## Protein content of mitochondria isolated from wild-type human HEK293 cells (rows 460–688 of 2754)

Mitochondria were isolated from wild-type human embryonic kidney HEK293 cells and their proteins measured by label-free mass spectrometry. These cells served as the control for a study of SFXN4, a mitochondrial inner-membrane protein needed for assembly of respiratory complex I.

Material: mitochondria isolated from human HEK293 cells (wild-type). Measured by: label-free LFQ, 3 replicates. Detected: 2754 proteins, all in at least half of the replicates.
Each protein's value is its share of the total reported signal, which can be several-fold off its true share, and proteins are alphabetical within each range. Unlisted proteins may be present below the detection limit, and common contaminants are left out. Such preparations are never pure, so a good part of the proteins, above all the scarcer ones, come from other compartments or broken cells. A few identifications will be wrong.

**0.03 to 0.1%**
ABCB10 – ATP-binding cassette sub-family B member 10, mitochondrial	known location: mitochondrion
ABHD10 – Palmitoyl-protein thioesterase ABHD10, mitochondrial	known location: mitochondrion
ACADVL – Very long-chain specific acyl-CoA dehydrogenase, mitochondrial	known location: mitochondrion
ALCAM – CD166 antigen	known location: cell membrane and cell projection
ALDH5A1 – Succinate-semialdehyde dehydrogenase, mitochondrial	known location: mitochondrion
ALDH9A1 – 4-trimethylaminobutyraldehyde dehydrogenase	known location: cytoplasm and cytosol
APOO – MICOS complex subunit MIC26	known location: mitochondrion and secreted
ATP5ME – ATP synthase F(0) complex subunit e, mitochondrial	known location: mitochondrion
ATPAF1 – ATP synthase mitochondrial F1 complex assembly factor 1	known location: mitochondrion
B2M – Beta-2-microglobulin	known location: secreted and cell surface
BANF1 – Barrier-to-autointegration factor	known location: nucleus and chromosome
BCKDHA – 2-oxoisovalerate dehydrogenase subunit alpha, mitochondrial	known location: mitochondrion
CARS2 – Probable cysteine--tRNA ligase, mitochondrial	known location: mitochondrion
CASK – Peripheral plasma membrane protein CASK	known location: nucleus and cytoplasm
CAT – Catalase	known location: peroxisome
CCT4 – T-complex protein 1 subunit delta	known location: cytoplasm and melanosome
CCT7 – T-complex protein 1 subunit eta	known location: cytoplasm
CD81 – CD81 antigen	known location: cell membrane and basolateral cell membrane
CLPTM1 – Putative lipid scramblase CLPTM1	known location: membrane
COA7 – Cytochrome c oxidase assembly factor 7	known location: mitochondrion
COLGALT1 – Procollagen galactosyltransferase 1	known location: endoplasmic reticulum
COQ8A – Atypical kinase COQ8A, mitochondrial	known location: mitochondrion
CORO1C – Coronin-1C	known location: cell membrane and cell projection
CPD – Carboxypeptidase D	known location: cell membrane
CRYZ – Quinone oxidoreductase	known location: cytoplasm
CTNNB1 – Catenin beta-1	known location: cytoplasm and nucleus
CTSB – Cathepsin B	known location: lysosome and melanosome
CTSL – Procathepsin L	known location: lysosome and apical cell membrane
CYP51A1 – Lanosterol 14-alpha demethylase	known location: endoplasmic reticulum and microsome membrane
DARS1 – Aspartate--tRNA ligase, cytoplasmic	known location: cytoplasm and cytosol
DBN1 – Drebrin	known location: cytoplasm and cell projection
DDRGK1 – DDRGK domain-containing protein 1	known location: endoplasmic reticulum
DDX5 – Probable ATP-dependent RNA helicase DDX5	known location: nucleus and nucleolus
DIABLO – Diablo IAP-binding mitochondrial protein	known location: mitochondrion and cytoplasm
DNAJC11 – DnaJ homolog subfamily C member 11	known location: mitochondrion
EEA1 – Early endosome antigen 1	known location: cytoplasm and early endosome membrane
ELAC2 – Zinc phosphodiesterase ELAC protein 2	known location: mitochondrion and nucleus
EPB41 – Protein 4.1	known location: cytoplasm and cytoskeleton
EPHX1 – Epoxide hydrolase 1	known location: microsome membrane and endoplasmic reticulum
FAF2 – FAS-associated factor 2	known location: cytoplasm and lipid droplet
FKBP10 – Peptidyl-prolyl cis-trans isomerase FKBP10	known location: endoplasmic reticulum
FLOT2 – Flotillin-2	known location: cell membrane and membrane
G3BP1 – Ras GTPase-activating protein-binding protein 1	known location: cytoplasm and cytosol
GALNT2 – Polypeptide N-acetylgalactosaminyltransferase 2	known location: Golgi and secreted
GCSH – Glycine cleavage system H protein, mitochondrial	known location: mitochondrion
GLG1 – Golgi apparatus protein 1	known location: Golgi and cytoplasm
GLRX5 – Glutaredoxin-related protein 5, mitochondrial	known location: mitochondrion
GNAI2 – Guanine nucleotide-binding protein G(i) subunit alpha-2	known location: cytoplasm and cytoskeleton
GNB2 – Guanine nucleotide-binding protein G(I)/G(S)/G(T) subunit beta-2	known location: cytoplasm and perinuclear region
GNG12 – Guanine nucleotide-binding protein G(I)/G(S)/G(O) subunit gamma-12	known location: cell membrane
GOLGA2 – Golgin subfamily A member 2	known location: Golgi and endoplasmic reticulum
GOLM1 – Golgi membrane protein 1	known location: Golgi
GTF2I – General transcription factor II-I	known location: cytoplasm and nucleus
HARS2 – Histidine--tRNA ligase, mitochondrial	known location: mitochondrion
HK2 – Hexokinase-2	known location: mitochondrion and cytoplasm
HMOX2 – Heme oxygenase 2	known location: microsome membrane and endoplasmic reticulum
HNRNPD – Heterogeneous nuclear ribonucleoprotein D0	known location: nucleus and cytoplasm
HNRNPH1 – Heterogeneous nuclear ribonucleoprotein H	known location: nucleus and nucleoplasm
HNRNPL – Heterogeneous nuclear ribonucleoprotein L	known location: nucleus and nucleoplasm
HSDL2 – Hydroxysteroid dehydrogenase-like protein 2	known location: peroxisome and mitochondrion
IDH3G – Isocitrate dehydrogenase [NAD] subunit gamma, mitochondrial	known location: mitochondrion
ISOC2 – Isochorismatase domain-containing protein 2	known location: cytoplasm and nucleus
ITPR3 – Inositol 1,4,5-trisphosphate-gated calcium channel ITPR3	known location: endoplasmic reticulum and cytoplasmic vesicle
IVD – Isovaleryl-CoA dehydrogenase, mitochondrial	known location: mitochondrion
LARS2 – Leucine--tRNA ligase, mitochondrial	known location: mitochondrion
LBR – Delta(14)-sterol reductase LBR	known location: nucleus and endoplasmic reticulum
LGALS3BP – Galectin-3-binding protein	known location: secreted and extracellular space
LIMA1 – LIM domain and actin-binding protein 1	known location: cytoplasm and cell junction
LMNB1 – Lamin-B1	known location: nucleus
LRPAP1 – Alpha-2-macroglobulin receptor-associated protein	known location: rough endoplasmic reticulum lumen and endoplasmic reticulum
LYRM7 – Complex III assembly factor LYRM7	known location: mitochondrion
MCAT – Malonyl-CoA-acyl carrier protein transacylase, mitochondrial	known location: mitochondrion
MOGS – Mannosyl-oligosaccharide glucosidase	known location: endoplasmic reticulum
MRPL1 – Large ribosomal subunit protein uL1m	known location: mitochondrion
MRPL11 – Large ribosomal subunit protein uL11m	known location: mitochondrion
MRPL24 – Large ribosomal subunit protein uL24m	known location: mitochondrion
MRPL39 – Large ribosomal subunit protein mL39	known location: mitochondrion
MRPL40 – Large ribosomal subunit protein mL40	known location: mitochondrion
MRPL41 – Large ribosomal subunit protein mL41	known location: mitochondrion
MRPL46 – Large ribosomal subunit protein mL46	known location: mitochondrion
MRPL58 – Large ribosomal subunit protein mL62	known location: mitochondrion
MRPL9 – Large ribosomal subunit protein bL9m	known location: mitochondrion
MRPS2 – Small ribosomal subunit protein uS2m	known location: mitochondrion
MRPS25 – Small ribosomal subunit protein mS25	known location: mitochondrion
MRPS30 – Large ribosomal subunit protein mL65	known location: mitochondrion
MRPS6 – Small ribosomal subunit protein bS6m	known location: mitochondrion
MTPAP – Poly(A) RNA polymerase, mitochondrial	known location: cytoplasm and mitochondrion
MTX1 – Metaxin-1	known location: membrane and mitochondrion
MYO1C – Unconventional myosin-Ic	known location: cytoplasm and nucleus
NDUFA10 – NADH dehydrogenase [ubiquinone] 1 alpha subcomplex subunit 10, mitochondrial	known location: mitochondrion
NDUFAF3 – NADH dehydrogenase [ubiquinone] 1 alpha subcomplex assembly factor 3	known location: nucleus and mitochondrion
NDUFS5 – NADH dehydrogenase [ubiquinone] iron-sulfur protein 5	known location: mitochondrion
NDUFS7 – NADH dehydrogenase [ubiquinone] iron-sulfur protein 7, mitochondrial	known location: mitochondrion
NDUFV1 – NADH dehydrogenase [ubiquinone] flavoprotein 1, mitochondrial	known location: mitochondrion
NFS1 – Cysteine desulfurase	known location: mitochondrion and cytoplasm
NLN – Neurolysin, mitochondrial	known location: mitochondrion and cytoplasm
NSDHL – Sterol-4-alpha-carboxylate 3-dehydrogenase, decarboxylating	known location: endoplasmic reticulum and lipid droplet
NSUN2 – RNA cytosine C(5)-methyltransferase NSUN2	known location: nucleus and nucleolus
NUCB2 – Nucleobindin-2	known location: Golgi and membrane
OXA1L – Mitochondrial inner membrane protein OXA1L	known location: mitochondrion
P3H1 – Prolyl 3-hydroxylase 1	known location: endoplasmic reticulum and secreted
P4HA1 – Prolyl 4-hydroxylase subunit alpha-1	known location: endoplasmic reticulum
PALS2 – Protein PALS2	known location: membrane
PCBP2 – Poly(rC)-binding protein 2	known location: nucleus and cytoplasm
PCM1 – Pericentriolar material 1 protein	known location: cytoplasm and cytoskeleton
PGAM1 – Phosphoglycerate mutase 1
PGD – 6-phosphogluconate dehydrogenase, decarboxylating	known location: cytoplasm
PGK1 – Phosphoglycerate kinase 1	known location: cytoplasm and cytosol
PLEC – Plectin	known location: cytoplasm and cytoskeleton
PPA1 – Inorganic pyrophosphatase	known location: cytoplasm
PTBP1 – Polypyrimidine tract-binding protein 1	known location: nucleus
RAB1A – Ras-related protein Rab-1A	known location: Golgi and endoplasmic reticulum
RAB2A – Ras-related protein Rab-2A	known location: endoplasmic reticulum and melanosome
RAC1/RAC2 – Ras-related C3 botulinum toxin substrate 1	known location: cell membrane and melanosome
RANGAP1 – Ran GTPase-activating protein 1	known location: cytoplasm and nucleus
RMDN3 – Regulator of microtubule dynamics protein 3	known location: mitochondrion and cytoplasm
RPL10 – Large ribosomal subunit protein uL16	known location: cytoplasm
RPL13 – Large ribosomal subunit protein eL13	known location: cytoplasm
RPL15 – Large ribosomal subunit protein eL15	known location: cytoplasm
RPL19 – Large ribosomal subunit protein eL19	known location: cytoplasm
RPL23A – Large ribosomal subunit protein uL23	known location: cytoplasm and nucleus
RPL24 – Large ribosomal subunit protein eL24	known location: cytoplasm
RPL26L1/RPL26 – Ribosomal protein uL24-like
RPL27A – Large ribosomal subunit protein uL15	known location: cytoplasm
RPL8 – Large ribosomal subunit protein uL2	known location: cytoplasm
RPS12 – Small ribosomal subunit protein eS12	known location: cytoplasm and nucleus
RPS3 – Small ribosomal subunit protein uS3	known location: cytoplasm and nucleus
RPS3A – Small ribosomal subunit protein eS1	known location: cytoplasm and nucleus
RPS7 – Small ribosomal subunit protein eS7	known location: cytoplasm and cytoskeleton
RPSA – Small ribosomal subunit protein uS2	known location: cell membrane and cytoplasm
SACM1L – Phosphatidylinositol-3-phosphatase SAC1	known location: endoplasmic reticulum and Golgi
SCO2 – Protein SCO2 homolog, mitochondrial	known location: mitochondrion
SEC22B – Vesicle-trafficking protein SEC22b	known location: endoplasmic reticulum and Golgi
SERBP1 – SERPINE1 mRNA-binding protein 1	known location: cytoplasm and nucleus
SLC25A24 – Mitochondrial adenyl nucleotide antiporter SLC25A24	known location: mitochondrion
SLC2A1 – Solute carrier family 2, facilitated glucose transporter member 1	known location: cell membrane and melanosome
SLC35A4 – SLC35A4 upstream open reading frame protein	known location: mitochondrion
SPTBN2 – Spectrin beta chain, non-erythrocytic 2	known location: cytoplasm and cytoskeleton
SRPRA – Signal recognition particle receptor subunit alpha	known location: endoplasmic reticulum
SRPRB – Signal recognition particle receptor subunit beta	known location: endoplasmic reticulum
STX7 – Syntaxin-7	known location: early endosome membrane
SURF4 – Surfeit locus protein 4	known location: endoplasmic reticulum and Golgi
TAGLN2 – Transgelin-2
TCP1 – T-complex protein 1 subunit alpha	known location: cytoplasm and cytosol
TIMM8A – Mitochondrial import inner membrane translocase subunit Tim8 A	known location: mitochondrion
TIMM8B – Mitochondrial import inner membrane translocase subunit Tim8 B	known location: mitochondrion
TIMM9 – Mitochondrial import inner membrane translocase subunit Tim9	known location: mitochondrion
TJP1 – Tight junction protein 1	known location: cell membrane and cell junction
TMEM43 – Transmembrane protein 43	known location: endoplasmic reticulum and nucleus
TXNDC12 – Thioredoxin domain-containing protein 12	known location: endoplasmic reticulum
UCHL1 – Ubiquitin carboxyl-terminal hydrolase isozyme L1	known location: cytoplasm and endoplasmic reticulum
UFL1 – E3 UFM1-protein ligase 1	known location: endoplasmic reticulum and cytoplasm
VAMP3 – Vesicle-associated membrane protein 3	known location: early endosome membrane and recycling endosome membrane
VAPB – Vesicle-associated membrane protein-associated protein B/C	known location: endoplasmic reticulum
XRCC5 – X-ray repair cross-complementing protein 5	known location: nucleus and nucleolus
YBX3 – Y-box-binding protein 3	known location: cytoplasm and nucleus

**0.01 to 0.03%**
ABCB7 – Iron-sulfur clusters transporter ABCB7, mitochondrial	known location: mitochondrion
ACLY – ATP-citrate synthase	known location: cytoplasm and cytosol
ACOT9 – Acyl-coenzyme A thioesterase 9, mitochondrial	known location: mitochondrion
ACSL4 – Long-chain-fatty-acid--CoA ligase 4	known location: mitochondrion and peroxisome
ALDH3A2 – Aldehyde dehydrogenase family 3 member A2	known location: microsome membrane and endoplasmic reticulum
ARL8A – ADP-ribosylation factor-like protein 8A	known location: late endosome membrane and lysosome
ATP6V1B2 – V-type proton ATPase subunit B, brain isoform	known location: apical cell membrane and melanosome
BCKDHB – 2-oxoisovalerate dehydrogenase subunit beta, mitochondrial	known location: mitochondrion
CD9 – CD9 antigen	known location: cell membrane and membrane
CHCHD2/CHCHD2P9 – Coiled-coil-helix-coiled-coil-helix domain-containing protein 2	known location: nucleus and mitochondrion
CISD1 – CDGSH iron-sulfur domain-containing protein 1	known location: mitochondrion
COA3 – Cytochrome c oxidase assembly factor 3 homolog, mitochondrial	known location: mitochondrion
CORO7/PAM16 – Coronin-7	known location: Golgi and cytoplasmic vesicle
COX7A2 – Cytochrome c oxidase subunit 7A2, mitochondrial	known location: mitochondrion
CYB5R1 – NADH-cytochrome b5 reductase 1	known location: membrane
DBT – Lipoamide acyltransferase component of branched-chain alpha-keto acid dehydrogenase complex, mitochondrial	known location: mitochondrion
DDX21 – Nucleolar RNA helicase 2	known location: nucleus and nucleolus
DHX9 – ATP-dependent RNA helicase A	known location: nucleus and nucleoplasm
EEF1B2 – Elongation factor 1-beta
ETFDH – Electron transfer flavoprotein-ubiquinone oxidoreductase, mitochondrial	known location: mitochondrion
FASTKD2 – FAST kinase domain-containing protein 2, mitochondrial	known location: mitochondrion
FDXR – NADPH:adrenodoxin oxidoreductase, mitochondrial	known location: mitochondrion
FKBP3 – Peptidyl-prolyl cis-trans isomerase FKBP3	known location: nucleus
GGH – Gamma-glutamyl hydrolase	known location: secreted and extracellular space
GLDC – Glycine dehydrogenase (decarboxylating), mitochondrial	known location: mitochondrion
GNAI3 – Guanine nucleotide-binding protein G(i) subunit alpha-3	known location: cytoplasm and cell membrane
GSR – Glutathione reductase, mitochondrial	known location: mitochondrion and cytoplasm
HDLBP – Vigilin	known location: cytoplasm and nucleus
HIBADH – 3-hydroxyisobutyrate dehydrogenase, mitochondrial	known location: mitochondrion
HIBCH – 3-hydroxyisobutyryl-CoA hydrolase, mitochondrial	known location: mitochondrion
HM13 – Signal peptide peptidase	known location: endoplasmic reticulum and membrane
IGF2BP1 – Insulin-like growth factor 2 mRNA-binding protein 1	known location: nucleus and cytoplasm
IKBIP – Inhibitor of nuclear factor kappa-B kinase-interacting protein	known location: endoplasmic reticulum
ILF3 – Interleukin enhancer-binding factor 3	known location: nucleus and nucleolus
LAMB1 – Laminin subunit beta-1	known location: secreted and extracellular space
MANF – Mesencephalic astrocyte-derived neurotrophic factor	known location: secreted and endoplasmic reticulum
MATR3 – Matrin-3	known location: nucleus
MFN2 – Mitofusin-2	known location: mitochondrion
MIX23 – Protein MIX23
MPST – 3-mercaptopyruvate sulfurtransferase	known location: cytoplasm and mitochondrion
MRPL3 – Large ribosomal subunit protein uL3m	known location: mitochondrion
MRPS16 – Small ribosomal subunit protein bS16m	known location: mitochondrion
MRPS5 – Small ribosomal subunit protein uS5m	known location: mitochondrion
NDUFV2 – NADH dehydrogenase [ubiquinone] flavoprotein 2, mitochondrial	known location: mitochondrion
NPC2 – NPC intracellular cholesterol transporter 2	known location: secreted and endoplasmic reticulum
OCLN – Occludin	known location: cell membrane and cell junction
OSBPL8 – Oxysterol-binding protein-related protein 8	known location: endoplasmic reticulum and nucleus
PC – Pyruvate carboxylase, mitochondrial	known location: mitochondrion
PPT1 – Palmitoyl-protein thioesterase 1	known location: lysosome and secreted
PTK7 – Inactive tyrosine-protein kinase 7	known location: membrane and cell junction
PTPN1 – Tyrosine-protein phosphatase non-receptor type 1	known location: endoplasmic reticulum
QSOX2 – Sulfhydryl oxidase 2	known location: membrane and secreted
RAB14 – Ras-related protein Rab-14	known location: recycling endosome and early endosome membrane
RAB21 – Ras-related protein Rab-21	known location: endoplasmic reticulum and Golgi
RAB8A – Ras-related protein Rab-8A	known location: cell membrane and Golgi
RAP1B/RAP1BL – Ras-related protein Rap-1b	known location: cell membrane and cytoplasm
RPL27 – Large ribosomal subunit protein eL27	known location: cytoplasm and cytosol
RPL29 – Large ribosomal subunit protein eL29	known location: cytoplasm
RPL9 – Large ribosomal subunit protein uL6	known location: cytoplasm
RPS5 – Small ribosomal subunit protein uS7	known location: cytoplasm and nucleus
RPS8 – Small ribosomal subunit protein eS8	known location: cytoplasm and membrane
RPS9 – Small ribosomal subunit protein uS4	known location: cytoplasm and nucleus
SARM1 – NAD(+) hydrolase SARM1	known location: cytoplasm and cell projection
SET/SETSIP – Protein SET	known location: cytoplasm and cytosol
SFXN3 – Sideroflexin-3	known location: mitochondrion
SOD1 – Superoxide dismutase [Cu-Zn]	known location: cytoplasm and nucleus
TUBB2B – Tubulin beta-2B chain	known location: cytoplasm and cytoskeleton
UBA1 – Ubiquitin-like modifier-activating enzyme 1	known location: cytoplasm and mitochondrion
UQCC2 – Ubiquinol-cytochrome c reductase complex assembly factor 2	known location: mitochondrion
VWA8 – von Willebrand factor A domain-containing protein 8	known location: mitochondrion and peroxisome
XPNPEP3 – Xaa-Pro aminopeptidase 3	known location: mitochondrion and cytoplasm
YBX1 – Y-box-binding protein 1	known location: cytoplasm and nucleus
YES1 – Tyrosine-protein kinase Yes	known location: cell membrane and cytoplasm